Protein BCAP (ODF2L) in Homo sapiens

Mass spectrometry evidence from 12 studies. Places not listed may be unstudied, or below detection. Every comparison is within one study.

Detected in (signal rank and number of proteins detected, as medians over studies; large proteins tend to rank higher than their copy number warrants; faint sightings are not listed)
- nasal epithelium ALI culture | #2600 of 4300 (1 study)
- nasal epithelium ALI culture (Homo sapiens with Severe acute respiratory syndrome coronavirus 2) | #2700 of 4300 (1 study)
- 2-cell embryo | #3800 of 6100 (1 study)
- germinal vesicle oocytes | #3900 of 6000 (1 study)

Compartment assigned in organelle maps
- centrosome | HEK293 cells
- cytosol, including cytoskeleton | HCC827 cells

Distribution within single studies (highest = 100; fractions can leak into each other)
- BT-549 cells 100, HCC1187 cells 66, HCC70 cells 62, HCC1954 cells 53, down to MCF7 cells 25
- HCC38 cells 100, SUM149PT cells 56, BT-20 cells 50, MDA-MB-157 cells 48, down to MCF7 cells 29
- MDA-MB-453 cells 100, MDA-MB-468 cells 50, BT-549 cells 45, MDA-MB-231 cells 36, down to HCC2157 cells 16
- MOLT-4 cells 100, ALL-PO cells 97, MOLT-17 cells 94, PF-382 cells 80, down to 697 cells 16

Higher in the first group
- 8 uM Bortezomib (4 h) vs untreated, senescent cells — human IMR90 lung fibroblasts — quantified only in Senescent + Bortezomib (n=4)

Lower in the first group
- alpha variant SARS-CoV-2 (7 days) vs not infected — human Calu-3 lung adenocarcinoma cells — 1.3-fold (n=3)
- doxycycline-induced SPG7 E409Q vs uninduced (DMSO) — human HEK cells with inducible His-tagged SPG7 — 1.6-fold (n=5)
- IFN-γ (24 h) vs no IFN-γ, both with PTP4A1 siRNA — human NCI-H1944 lung adenocarcinoma cells — 1.5-fold (n=3)

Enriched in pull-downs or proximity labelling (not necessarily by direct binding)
- PSMA4-BirA* pull-down vs BirA* alone — streptavidin pull-downs from human HEK293T (Flp-In T-REx 293) cells with tetracycline-induced expression of the biotin ligase BirA*, grown with biotin — 2.6-fold (n=4)